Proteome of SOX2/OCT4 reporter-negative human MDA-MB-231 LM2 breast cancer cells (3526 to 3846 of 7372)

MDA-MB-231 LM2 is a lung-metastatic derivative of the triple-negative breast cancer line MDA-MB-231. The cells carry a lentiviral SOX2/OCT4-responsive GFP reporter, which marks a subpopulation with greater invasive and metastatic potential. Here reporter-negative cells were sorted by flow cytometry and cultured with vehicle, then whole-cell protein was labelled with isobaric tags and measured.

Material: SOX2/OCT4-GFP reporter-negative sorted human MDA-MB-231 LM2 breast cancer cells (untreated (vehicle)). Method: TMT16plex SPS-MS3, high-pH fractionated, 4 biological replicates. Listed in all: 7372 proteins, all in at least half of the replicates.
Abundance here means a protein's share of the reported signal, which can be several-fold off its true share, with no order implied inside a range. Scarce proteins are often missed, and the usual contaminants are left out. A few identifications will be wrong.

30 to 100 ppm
{"gene": "ACAA2", "description": "3-ketoacyl-CoA thiolase, mitochondrial"}
{"gene": "ACTR5", "description": "Actin-related protein 5"}
{"gene": "ADH5", "description": "S-(hydroxymethyl)glutathione dehydrogenase"}
{"gene": "ADPGK", "description": "ADP-dependent glucokinase"}
{"gene": "ADRM1", "description": "Proteasomal ubiquitin receptor ADRM1"}
{"gene": "AGPAT5", "description": "AGPAT5 protein"}
{"gene": "AHCYL2", "description": "Adenosylhomocysteinase 3"}
{"gene": "AJUBA", "description": "LIM domain-containing protein ajuba"}
{"gene": "ALDH3A1", "description": "ALDH3A1 protein"}
{"gene": "AMIGO2", "description": "Amphoterin-induced protein 2"}
{"gene": "ANAPC2", "description": "Anaphase-promoting complex subunit 2"}
{"gene": "AP3M2", "description": "AP-3 complex subunit mu-2"}
{"gene": "ARB2A", "description": "Cotranscriptional regulator ARB2A"}
{"gene": "ARMC10", "description": "Armadillo repeat-containing protein 10"}
{"gene": "ARMCX3", "description": "Armadillo repeat-containing X-linked protein 3"}
{"gene": "ASB6", "description": "Ankyrin repeat and SOCS box protein 6"}
{"gene": "ASNSD1", "description": "Asparagine synthetase domain-containing protein 1"}
{"gene": "ASS1", "description": "Argininosuccinate synthase"}
{"gene": "ATAD1", "description": "Outer mitochondrial transmembrane helix translocase"}
{"gene": "ATP11B", "description": "Phospholipid-transporting ATPase IF"}
{"gene": "ATP6AP1", "description": "cDNA FLJ33764 fis, clone BRCOC2000360, highly similar to Vacuolar ATP synthase subunit S1"}
{"gene": "B2M", "description": "Beta-2-microglobulin"}
{"gene": "B4DYW0", "description": "Mannosyltransferase"}
{"gene": "B7Z6C9", "description": "Transmembrane 9 superfamily member"}
{"gene": "BAG4", "description": "BAG family molecular chaperone regulator 4"}
{"gene": "BCAS3", "description": "BCAS3 microtubule associated cell migration factor"}
{"gene": "BOD1", "description": "Biorientation of chromosomes in cell division protein 1"}
{"gene": "BRAT1", "description": "Integrator complex assembly factor BRAT1"}
{"gene": "BRD3", "description": "Bromodomain-containing protein 3"}
{"gene": "BRMS1L", "description": "cDNA FLJ60297, highly similar to Homo sapiens breast cancer metastasis-suppressor 1-like (BRMS1L), mRNA"}
{"gene": "BUD13", "description": "BUD13 homolog"}
{"gene": "C1GALT1", "description": "Glycoprotein-N-acetylgalactosamine 3-beta-galactosyltransferase 1"}
{"gene": "C2orf47", "description": "Uncharacterized protein"}
{"gene": "CASKIN2", "description": "Caskin-2"}
{"gene": "CBFB", "description": "Core-binding factor, beta subunit, isoform CRA_b"}
{"gene": "CBLL1", "description": "E3 ubiquitin-protein ligase Hakai"}
{"gene": "CBX2", "description": "Chromobox protein homolog 2"}
{"gene": "CCNK", "description": "Cyclin-K"}
{"gene": "CD320", "description": "CD320 antigen"}
{"gene": "CDC20", "description": "Cell division cycle protein 20 homolog"}
{"gene": "CDK4", "description": "Cyclin-dependent kinase 4"}
{"gene": "CDK5RAP3", "description": "CDK5 regulatory subunit-associated protein 3"}
{"gene": "CDK6", "description": "Cyclin-dependent kinase 6"}
{"gene": "CEP41", "description": "Centrosomal protein of 41 kDa"}
{"gene": "CHEK1", "description": "Serine/threonine-protein kinase Chk1"}
{"gene": "CHMP2A", "description": "Charged multivesicular body protein 2a"}
{"gene": "CHP1", "description": "Calcium binding protein P22, isoform CRA_a"}
{"gene": "CHSY1", "description": "Chondroitin sulfate synthase 1"}
{"gene": "CIAO1", "description": "Probable cytosolic iron-sulfur protein assembly protein CIAO1"}
{"gene": "CLTA", "description": "Clathrin light chain A"}
{"gene": "CLTB", "description": "Clathrin light chain"}
{"gene": "CNOT4", "description": "CCR4-NOT transcription complex, subunit 4, isoform CRA_b"}
{"gene": "CNTNAP1", "description": "Contactin-associated protein 1"}
{"gene": "COA7", "description": "Cytochrome c oxidase assembly factor 7"}
{"gene": "COASY", "description": "Bifunctional coenzyme A synthase"}
{"gene": "COG6", "description": "Component of oligomeric golgi complex 6, isoform CRA_b"}
{"gene": "COMMD6", "description": "COMM domain-containing protein 6"}
{"gene": "COMMD9", "description": "COMM domain-containing protein 9"}
{"gene": "COPS7B", "description": "COP9 constitutive photomorphogenic homolog subunit 7B (Arabidopsis), isoform CRA_b"}
{"gene": "CPT2", "description": "Carnitine O-palmitoyltransferase 2, mitochondrial"}
{"gene": "CRAT", "description": "Carnitine O-acetyltransferase"}
{"gene": "CSTB", "description": "CSTB protein"}
{"gene": "CTBP2", "description": "C-terminal-binding protein 2"}
{"gene": "CTIF", "description": "KIAA0427, isoform CRA_a"}
{"gene": "CUL9", "description": "Cullin-9"}
{"gene": "DAP3", "description": "Small ribosomal subunit protein mS29"}
{"gene": "DCAF13", "description": "DDB1- and CUL4-associated factor 13"}
{"gene": "DCTD", "description": "Deoxycytidylate deaminase"}
{"gene": "DDT", "description": "D-dopachrome decarboxylase"}
{"gene": "DGCR8", "description": "Microprocessor complex subunit DGCR8"}
{"gene": "DHRS11", "description": "Dehydrogenase/reductase SDR family member 11"}
{"gene": "DHX35", "description": "Probable ATP-dependent RNA helicase DHX35"}
{"gene": "DHX57", "description": "Putative ATP-dependent RNA helicase DHX57"}
{"gene": "DIMT1", "description": "rRNA adenine N(6)-methyltransferase"}
{"gene": "DIP2A", "description": "Disco-interacting protein 2 homolog A"}
{"gene": "DNAJB12", "description": "DnaJ homolog subfamily B member 12"}
{"gene": "DNAJC19", "description": "DnaJ-like protein subfamily C member 19 isoform 1"}
{"gene": "DPM1", "description": "Dolichol-phosphate mannosyltransferase subunit 1"}
{"gene": "DROSHA", "description": "Ribonuclease III, nuclear, isoform CRA_a"}
{"gene": "DSCC1", "description": "Defective in sister chromatid cohesion homolog 1 (S. cerevisiae), isoform CRA_a"}
{"gene": "DTL", "description": "Denticleless protein homolog"}
{"gene": "DTNA", "description": "Dystrobrevin"}
{"gene": "DTNBP1", "description": "Dystrobrevin binding protein 1 isoform 1"}
{"gene": "DUSP3", "description": "Dual specificity protein phosphatase 3"}
{"gene": "DYNLL2", "description": "Dynein light chain 2, cytoplasmic"}
{"gene": "DYRK1A", "description": "Dual-specificity tyrosine-phosphorylation-regulated kinase 1A"}
{"gene": "EHHADH", "description": "Peroxisomal bifunctional enzyme"}
{"gene": "EIF1AD", "description": "Probable RNA-binding protein EIF1AD"}
{"gene": "EIF1AX", "description": "Eukaryotic translation initiation factor 1A, X-chromosomal"}
{"gene": "ELMOD2", "description": "ELMO domain-containing protein 2"}
{"gene": "ELOVL1", "description": "Very long chain fatty acid elongase 1"}
{"gene": "ELP6", "description": "Elongator complex protein 6"}
{"gene": "EMC3", "description": "ER membrane protein complex subunit 3"}
{"gene": "EMD", "description": "Emerin"}
{"gene": "EML2", "description": "Echinoderm microtubule-associated protein-like 2"}
{"gene": "ENSA", "description": "Alpha-endosulfine"}
{"gene": "EOGT", "description": "EGF domain-specific O-linked N-acetylglucosamine transferase"}
{"gene": "EREG", "description": "Proepiregulin"}
{"gene": "ETFB", "description": "Electron transfer flavoprotein subunit beta"}
{"gene": "EXOSC6", "description": "Exosome complex component MTR3"}
{"gene": "EXOSC7", "description": "Exosome complex component RRP42"}
{"gene": "EXOSC8", "description": "Exosome complex component RRP43"}
{"gene": "F11R", "description": "Junctional adhesion molecule A"}
{"gene": "F13A1", "description": "cDNA FLJ53487, highly similar to Coagulation factor XIII A chain"}
{"gene": "FAR1", "description": "Fatty acyl-CoA reductase 1"}
{"gene": "FBXO7", "description": "cDNA FLJ76913, highly similar to Homo sapiens F-box protein 7 (FBXO7), mRNA"}
{"gene": "FBXW11", "description": "F-box/WD repeat-containing protein 11"}
{"gene": "FERMT1", "description": ""}
{"gene": "FKBP7", "description": "Peptidyl-prolyl cis-trans isomerase FKBP7"}
{"gene": "FMN1", "description": "Formin-1"}
{"gene": "FN1", "description": "Fibronectin 1, isoform CRA_n"}
{"gene": "FNBP4", "description": "Formin binding protein 4, isoform CRA_d"}
{"gene": "FNTB", "description": "Protein farnesyltransferase subunit beta"}
{"gene": "FTL", "description": "Ferritin light chain"}
{"gene": "FYTTD1", "description": "UAP56-interacting factor"}
{"gene": "FZD6", "description": "cDNA, FLJ94402, highly similar to Homo sapiens frizzled homolog 6 (Drosophila) (FZD6), mRNA"}
{"gene": "GALNT5", "description": "Polypeptide N-acetylgalactosaminyltransferase 5"}
{"gene": "GALNT6", "description": "Polypeptide N-acetylgalactosaminyltransferase"}
{"gene": "GMPR", "description": "GMP reductase 1"}
{"gene": "GPN1", "description": "GPN-loop GTPase 1"}
{"gene": "GPR89B", "description": "cDNA FLJ55546, highly similar to Protein GPR89A"}
{"gene": "GPX8", "description": "Probable glutathione peroxidase 8"}
{"gene": "GTF2H2C", "description": "General transcription factor IIH subunit 2-like protein"}
{"gene": "H1-0", "description": "Histone H1.0"}
{"gene": "H2AFY2", "description": "Histone H2A"}
{"gene": "H2AZ2", "description": "Histone H2A.V"}
{"gene": "HADH", "description": "Testis secretory sperm-binding protein Li 203a"}
{"gene": "HDAC6", "description": "Histone deacetylase"}
{"gene": "HEATR5A", "description": "HEAT repeat-containing protein 5A"}
{"gene": "HEBP2", "description": "HEBP2 protein"}
{"gene": "HEG1", "description": "Protein HEG homolog 1"}
{"gene": "HERC1", "description": "Hect (Homologous to the E6-AP (UBE3A) carboxyl terminus) domain and RCC1 (CHC1)-like domain (RLD) 1, isoform CRA_b"}
{"gene": "HEXA", "description": "Hexosaminidase A isoform 1"}
{"gene": "HINT2", "description": "Protein kinase C inhibitor-2"}
{"gene": "IGFBP4", "description": "Insulin-like growth factor binding protein 4, isoform CRA_a"}
{"gene": "IGFBP7", "description": "Insulin-like growth factor-binding protein 7"}
{"gene": "INTS12", "description": "Integrator complex subunit 12"}
{"gene": "INTS2", "description": "Integrator complex subunit 2"}
{"gene": "INTS8", "description": "Integrator complex subunit 8"}
{"gene": "IRS2", "description": "Insulin receptor substrate 2"}
{"gene": "ISY1", "description": "Pre-mRNA-splicing factor ISY1 homolog"}
{"gene": "ITPK1", "description": "Inositol-tetrakisphosphate 1-kinase"}
{"gene": "IVNS1ABP", "description": "Influenza virus NS1A-binding protein"}
{"gene": "JPT1", "description": "Jupiter microtubule associated homolog 1"}
{"gene": "KANK1", "description": "KN motif and ankyrin repeat domain-containing protein 1"}
{"gene": "KAT8", "description": "Histone acetyltransferase KAT8"}
{"gene": "KCTD12", "description": "BTB/POZ domain-containing protein KCTD12"}
{"gene": "KHNYN", "description": "Protein KHNYN"}
{"gene": "KLC4", "description": "Kinesin light chain 4"}
{"gene": "KNOP1", "description": "Lysine-rich nucleolar protein 1"}
{"gene": "LAMP2", "description": "Lysosome-associated membrane glycoprotein 2"}
{"gene": "LARS2", "description": "Leucine--tRNA ligase, mitochondrial"}
{"gene": "LIN54", "description": "Protein lin-54 homolog"}
{"gene": "LIN9", "description": "LIN9 protein"}
{"gene": "LLGL1", "description": "Lethal(2) giant larvae protein homolog 1"}
{"gene": "LOC101060252", "description": "BolA-like protein 2"}
{"gene": "LPXN", "description": "Leupaxin"}
{"gene": "LRP10", "description": "Low-density lipoprotein receptor-related protein 10"}
{"gene": "MAGI3", "description": "Membrane-associated guanylate kinase, WW and PDZ domain-containing protein 3"}
{"gene": "MAP2K7", "description": "Mitogen-activated protein kinase kinase 7, isoform CRA_b"}
{"gene": "MAP3K4", "description": "Mitogen-activated protein kinase kinase kinase 4"}
{"gene": "MARCKSL1", "description": "MARCKS-related protein"}
{"gene": "MAVS", "description": "Mitochondrial antiviral-signaling protein"}
{"gene": "MED27", "description": "Cofactor required for Sp1 transcriptional activation, subunit 8, 34kDa, isoform CRA_b"}
{"gene": "MED7", "description": "Mediator of RNA polymerase II transcription subunit 7"}
{"gene": "MESD", "description": "LRP chaperone MESD"}
{"gene": "METTL2B", "description": "tRNA N(3)-cytidine methyltransferase METTL2B"}
{"gene": "MFN2", "description": "Mitofusin-2"}
{"gene": "MGAT2", "description": "cDNA FLJ55952, highly similar to Alpha-1,6-mannosyl-glycoprotein2-beta-N- acetylglucosaminyltransferase"}
{"gene": "MIS12", "description": "cDNA FLJ76754, highly similar to Homo sapiens MIS12 homolog (yeast) (MIS12), mRNA"}
{"gene": "MLLT1", "description": "Protein ENL"}
{"gene": "MMTAG2", "description": "Multiple myeloma tumor-associated protein 2"}
{"gene": "MOCS2", "description": "Molybdopterin synthase catalytic subunit"}
{"gene": "MPG", "description": "DNA-3-methyladenine glycosylase"}
{"gene": "MPHOSPH8", "description": "M-phase phosphoprotein 8"}
{"gene": "MRM3", "description": "rRNA methyltransferase 3, mitochondrial"}
{"gene": "MRPL37", "description": "Large ribosomal subunit protein mL37"}
{"gene": "MRPS5", "description": "Small ribosomal subunit protein uS5m"}
{"gene": "MRPS7", "description": "Mitochondrial ribosomal protein S7, isoform CRA_a"}
{"gene": "MSRA", "description": "Mitochondrial peptide methionine sulfoxide reductase"}
{"gene": "MVB12A", "description": "Multivesicular body subunit 12A"}
{"gene": "MYO1D", "description": "Unconventional myosin-Id"}
{"gene": "NAA30", "description": "N-alpha-acetyltransferase 30"}
{"gene": "NDUFA10", "description": "NADH dehydrogenase [ubiquinone] 1 alpha subcomplex subunit 10, mitochondrial"}
{"gene": "NDUFB11", "description": "Neuronal protein"}
{"gene": "NDUFS5", "description": "NADH dehydrogenase (Ubiquinone) Fe-S protein 5, 15kDa (NADH-coenzyme Q reductase)"}
{"gene": "NECTIN2", "description": "Nectin-2"}
{"gene": "NFIC", "description": "Nuclear factor 1"}
{"gene": "NFKBIB", "description": "NF-kappa-B inhibitor beta"}
{"gene": "NFX1", "description": "Transcriptional repressor NF-X1"}
{"gene": "NIF3L1", "description": "NIF3-like protein 1"}
{"gene": "NIP7", "description": "60S ribosome subunit biogenesis protein NIP7 homolog"}
{"gene": "NOL7", "description": "Nucleolar protein 7, 27kDa, isoform CRA_a"}
{"gene": "NOM1", "description": "Nucleolar MIF4G domain-containing protein 1"}
{"gene": "NOP16", "description": "Nucleolar protein 16"}
{"gene": "NPTN", "description": "Neuroplastin"}
{"gene": "NSA2", "description": "Ribosome biogenesis protein NSA2 homolog"}
{"gene": "NSMCE1", "description": "cDNA, FLJ96768, Homo sapiens non-SMC (structural maintenance of chromosomes)element 1 protein (NSE1), mRNA"}
{"gene": "NUDT1", "description": "Oxidized purine nucleoside triphosphate hydrolase"}
{"gene": "NUP43", "description": "cDNA FLJ38675 fis, clone IMR322000243, highly similar to Nucleoporin Nup43"}
{"gene": "OBI1", "description": "ORC ubiquitin ligase 1"}
{"gene": "OSGEP", "description": "tRNA N6-adenosine threonylcarbamoyltransferase"}
{"gene": "PAG1", "description": "Phosphoprotein associated with glycosphingolipid-enriched microdomains 1"}
{"gene": "PAM", "description": "Peptidyl-glycine alpha-amidating monooxygenase"}
{"gene": "PARP12", "description": "Protein mono-ADP-ribosyltransferase PARP12"}
{"gene": "PDCD10", "description": "Programmed cell death protein 10"}
{"gene": "PEPD", "description": "Xaa-Pro dipeptidase"}
{"gene": "PFDN1", "description": "Prefoldin subunit 1"}
{"gene": "PGRMC1", "description": "PGRMC1 protein"}
{"gene": "PHPT1", "description": "Epididymis secretory sperm binding protein Li 132P"}
{"gene": "PHYHD1", "description": "Phytanoyl-CoA dioxygenase domain-containing protein 1"}
{"gene": "PIP4K2A", "description": "Phosphatidylinositol 5-phosphate 4-kinase type-2 alpha"}
{"gene": "PIP5K1A", "description": "Phosphatidylinositol 4-phosphate 5-kinase type-1 alpha"}
{"gene": "PKP2", "description": "Plakophilin-2"}
{"gene": "PLAUR", "description": "Urokinase plasminogen activator surface receptor"}
{"gene": "POLR2C", "description": "DNA-directed RNA polymerase II subunit RPB3"}
{"gene": "PPM1B", "description": "cDNA FLJ31447 fis, clone NT2NE2000913, highly similar to Protein phosphatase 2C isoform beta"}
{"gene": "PPP2R2A", "description": "Serine/threonine-protein phosphatase 2A 55 kDa regulatory subunit B"}
{"gene": "PPT1", "description": "Palmitoyl-protein thioesterase 1"}
{"gene": "PRKRA", "description": "Interferon-inducible double-stranded RNA-dependent protein kinase activator A"}
{"gene": "PRPF38B", "description": "Pre-mRNA-splicing factor 38B"}
{"gene": "PRPF39", "description": "Pre-mRNA-processing factor 39"}
{"gene": "PTPN9", "description": "Tyrosine-protein phosphatase non-receptor type 9"}
{"gene": "PXK", "description": "PX domain-containing protein kinase-like protein"}
{"gene": "PYCR2", "description": "Pyrroline-5-carboxylate reductase"}
{"gene": "QSOX1", "description": "Sulfhydryl oxidase 1"}
{"gene": "RAB11FIP5", "description": "Rab11 family-interacting protein 5"}
{"gene": "RAB5B", "description": "Ras-related protein Rab-5B"}
{"gene": "RAB5IF", "description": "GEL complex subunit OPTI"}
{"gene": "RAF1", "description": "V-raf-1 murine leukemia viral oncogene homolog 1"}
{"gene": "RALB", "description": "V-ral simian leukemia viral oncogene homolog B (Ras related GTP binding protein), isoform CRA_a"}
{"gene": "RASA2", "description": "Ras GTPase-activating protein 2"}
{"gene": "RBM22", "description": "Pre-mRNA-splicing factor RBM22"}
{"gene": "RBM33", "description": "RNA-binding protein 33"}
{"gene": "RBM7", "description": "RNA binding motif protein 7, isoform CRA_c"}
{"gene": "RCOR3", "description": "REST corepressor 3"}
{"gene": "RDH11", "description": "Retinol dehydrogenase 11 isoform 1"}
{"gene": "RMI1", "description": "RecQ-mediated genome instability protein 1"}
{"gene": "RNF113A", "description": "E3 ubiquitin-protein ligase RNF113A"}
{"gene": "RNPC3", "description": "RNA-binding region-containing protein 3"}
{"gene": "RPA3", "description": "Replication protein A 14 kDa subunit"}
{"gene": "RPL27", "description": "RPL27/NME2 fusion protein"}
{"gene": "RPL29", "description": "60S ribosomal protein L29"}
{"gene": "RPL7L1", "description": "Ribosomal protein uL30-like"}
{"gene": "RPP38", "description": "Ribonuclease P protein subunit p38"}
{"gene": "RPS20", "description": "Small ribosomal subunit protein uS10"}
{"gene": "RPS27", "description": "Small ribosomal subunit protein eS27"}
{"gene": "RQCD1", "description": "cDNA, FLJ93148, highly similar to Homo sapiens RCD1 required for cell differentiation1 homolog (S. pombe) (RQCD1), mRNA"}
{"gene": "RREB1", "description": "Ras responsive element binding protein 1, isoform CRA_a"}
{"gene": "RRP7A", "description": "Ribosomal RNA-processing protein 7 homolog A"}
{"gene": "RSPRY1", "description": "cDNA FLJ14643 fis, clone NT2RP2001597, weakly similar to RYANODINE RECEPTOR, CARDIAC MUSCLE"}
{"gene": "RTN3", "description": "Reticulon"}
{"gene": "SCAMP3", "description": "Secretory carrier-associated membrane protein 3"}
{"gene": "SCCPDH", "description": "Saccharopine dehydrogenase-like oxidoreductase"}
{"gene": "SDC4", "description": "Syndecan-4"}
{"gene": "SDE2", "description": "Splicing regulator SDE2"}
{"gene": "SDSL", "description": "Serine dehydratase-like, isoform CRA_a"}
{"gene": "SGCE", "description": "Epsilon-sarcoglycan"}
{"gene": "SLC26A2", "description": "Sulfate transporter"}
{"gene": "SLC33A1", "description": "Acetyl-coenzyme A transporter 1"}
{"gene": "SLC38A10", "description": "Solute carrier family 38 member 10"}
{"gene": "SLIRP", "description": "SRA stem-loop-interacting RNA-binding protein, mitochondrial"}
{"gene": "SMAD4", "description": "Mothers against decapentaplegic homolog"}
{"gene": "SMARCB1", "description": "SWI/SNF-related matrix-associated actin-dependent regulator of chromatin subfamily B member 1"}
{"gene": "SNTB1", "description": "Beta-1-syntrophin"}
{"gene": "SNX19", "description": ""}
{"gene": "SNX9", "description": "Sorting nexin-9"}
{"gene": "SPC25", "description": "Kinetochore protein Spc25"}
{"gene": "SPG11", "description": "Spatacsin"}
{"gene": "SPRED1", "description": "Sprouty-related, EVH1 domain-containing protein 1"}
{"gene": "SPTLC3", "description": "Serine palmitoyltransferase 3"}
{"gene": "SRGN", "description": "Proteoglycan 1, secretory granule, isoform CRA_a"}
{"gene": "SRP19", "description": "Signal recognition particle 19 kDa protein"}
{"gene": "SRSF7", "description": "Serine/arginine-rich splicing factor 7"}
{"gene": "STARD13", "description": "START domain containing 13, isoform CRA_a"}
{"gene": "STK24", "description": "Epididymis secretory protein Li 95"}
{"gene": "TANC1", "description": "Protein TANC1"}
{"gene": "TASOR2", "description": "Protein TASOR 2"}
{"gene": "TATDN1", "description": "Deoxyribonuclease TATDN1"}
{"gene": "TFCP2", "description": "Transcription factor CP2, isoform CRA_a"}
{"gene": "TGFBR1", "description": "Receptor protein serine/threonine kinase"}
{"gene": "TIMM21", "description": "Chromosome 18 open reading frame 55, isoform CRA_b"}
{"gene": "TIMP3", "description": "Metalloproteinase inhibitor 3"}
{"gene": "TLK2", "description": "Serine/threonine-protein kinase tousled-like 2"}
{"gene": "TMA16", "description": "Translation machinery-associated protein 16"}
{"gene": "TMEM132A", "description": "Transmembrane protein 132A"}
{"gene": "TOM1", "description": "Target of Myb1 membrane trafficking protein"}
{"gene": "TPMT", "description": "Thiopurine S-methyltransferase"}
{"gene": "TPRG1L", "description": "Tumor protein p63-regulated gene 1-like protein"}
{"gene": "TRAPPC12", "description": "Trafficking protein particle complex subunit 12"}
{"gene": "TRERF1", "description": "Transcriptional-regulating factor 1"}
{"gene": "TRIM38", "description": "E3 ubiquitin-protein ligase TRIM38"}
{"gene": "TRIR", "description": "Telomerase RNA component interacting RNase"}
{"gene": "TRMT112", "description": "Uncharacterized protein"}
{"gene": "TRMT6", "description": "tRNA (adenine(58)-N(1))-methyltransferase non-catalytic subunit TRM6"}
{"gene": "TRNT1", "description": "CCA tRNA nucleotidyltransferase 1, mitochondrial"}
{"gene": "TSPYL1", "description": "Testis-specific Y-encoded-like protein 1"}
{"gene": "TXNDC12", "description": "Thioredoxin domain-containing protein 12"}
{"gene": "UBL4A", "description": "Ubiquitin-like protein 4A"}
{"gene": "UBN1", "description": "Ubinuclein-1"}
{"gene": "UHRF2", "description": "E3 ubiquitin-protein ligase UHRF2"}
{"gene": "UNC119B", "description": "Protein unc-119 homolog B"}
{"gene": "UQCRC2", "description": "Cytochrome b-c1 complex subunit 2, mitochondrial"}
{"gene": "URI1", "description": "Unconventional prefoldin RPB5 interactor 1"}
{"gene": "USP1", "description": "cDNA, FLJ92762, highly similar to Homo sapiens ubiquitin specific protease 1 (USP1), mRNA"}
{"gene": "USP3", "description": "Ubiquitin carboxyl-terminal hydrolase 3"}
{"gene": "UTP3", "description": "Something about silencing protein 10"}
{"gene": "VEZT", "description": "Vezatin"}
{"gene": "VPS41", "description": "Vacuolar protein sorting-associated protein 41 homolog"}
{"gene": "VPS52", "description": "Vacuolar protein sorting 52 (Yeast)"}
{"gene": "VPS8", "description": "Vacuolar protein sorting-associated protein 8 homolog"}
{"gene": "VTI1A", "description": "Vesicle transport through interaction with t-SNAREs homolog 1A"}
{"gene": "WDR76", "description": "WD repeat-containing protein 76"}
{"gene": "ZBTB33", "description": "Transcriptional regulator Kaiso"}
{"gene": "ZFAND5", "description": "Zinc finger, A20 domain containing 2, isoform CRA_a"}
{"gene": "ZMIZ1", "description": "Retinoic acid induced 17, isoform CRA_a"}
{"gene": "ZNF280D", "description": "cDNA FLJ56078, highly similar to Suppressor of hairy wing homolog 4"}
{"gene": "ZNF330", "description": "Zinc finger protein 330"}
{"gene": "ZNF414", "description": "Zinc finger protein 414"}
{"gene": "ZNF511", "description": "Zinc finger protein 511"}
{"gene": "ZNF655", "description": "Zinc finger protein 655"}